## Arabidopsis thaliana DEK4 (DEK domain-containing chromatin-associated protein 4) [F4K4Y5]

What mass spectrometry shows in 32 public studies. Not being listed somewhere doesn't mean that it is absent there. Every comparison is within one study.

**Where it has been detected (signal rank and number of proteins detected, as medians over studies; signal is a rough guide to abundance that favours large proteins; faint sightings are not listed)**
embryo; rank 310 of 1900 (1 study)
whole plant; rank 1100 of 6500 (3 studies, 980 to 2600)
cell suspension culture; rank 940 of 4800 (1 study)
root; rank 1200 of 6600 (5 studies, 590 to 2100)
seed; rank 1800 of 7800 (1 study)
cultured cells; rank 1600 of 5100 (2 studies, 1300 to 1900)
dry seed; rank 1200 of 2800 (1 study)
shoot; rank 1700 of 6000 (3 studies, 1100 to 2400)
seedling; rank 1800 of 5200 (10 studies, middle half 1400 to 2400)
leaf; rank 1500 of 3400 (2 studies)
leaf epidermis (Arabidopsis thaliana with Fusarium graminearum); rank 2400 of 3600 (1 study)

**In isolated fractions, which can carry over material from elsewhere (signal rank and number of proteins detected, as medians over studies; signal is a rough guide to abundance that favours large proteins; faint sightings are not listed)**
leaf, cell wall; rank 160 of 2300 (1 study)
inflorescence, nuclei-enriched extract; rank 480 of 3200 (1 study)
seed, monosomes; rank 940 of 6300 (1 study)

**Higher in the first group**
pNHP2 line vs wild type [leaves of 28-day-old Arabidopsis thaliana plants]: 1.6-fold (n=3)

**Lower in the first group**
imbibed (48 h) vs after-ripened seeds, monosomal fraction [seeds of Arabidopsis thaliana accession Cvi-0]: 3.6-fold (n=3)
Cvi-0 vs Col-0, imbibed seeds, monosomal fraction [seeds of Arabidopsis thaliana accession Cvi-0 vs seeds of Arabidopsis thaliana accession Col-0]: 3-fold (n=3)
150 mM NaCl for 2 days vs untreated, in Col-0 [seedlings of Arabidopsis thaliana Col-0]: 4.8-fold (n=3)
nitrogen starvation vs control with nitrogen [Arabidopsis thaliana Col-0 plants]: 2-fold (n=4)
carbon starvation vs control with carbon, in atg5 knockout [Arabidopsis thaliana plants]: 3.5-fold (n=4)
nitrogen starvation vs control with nitrogen, in atg5 knockout [Arabidopsis thaliana plants]: 2.3-fold (n=4)
nitrogen starvation vs control with nitrogen, in atg7 knockout [Arabidopsis thaliana plants]: 2.2-fold (n=4); this study has 2 more such comparisons

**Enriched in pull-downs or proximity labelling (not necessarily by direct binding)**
NRPD1-3xFLAG pull-down vs nrpd1-3 mutant without tag [anti-FLAG pull-downs from flowers of Arabidopsis thaliana]: 2.7-fold (n=3)
histone H2B-TurboID pull-down vs nuclear TurboID-YFP control [biotin-labelled streptavidin pull-downs from transgenic Arabidopsis thaliana seedlings expressing nuclear TurboID-YFP]: 3.2-fold (n=3)

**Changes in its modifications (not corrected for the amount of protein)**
K155 ubiquitination (K-ε-GG) (F4K4Y5): dexamethasone (10 µM, 6 h, VND7 induction) vs mock, in VND7-VP16-GR line [10-day-old Arabidopsis thaliana seedlings]: 2.1-fold higher (n=4)
K39 ubiquitination (K-ε-GG) (F4K4Y5): dexamethasone (10 µM, 6 h, VND7 induction) vs mock, in VND7-VP16-GR line [10-day-old Arabidopsis thaliana seedlings]: 2.9-fold higher (n=4)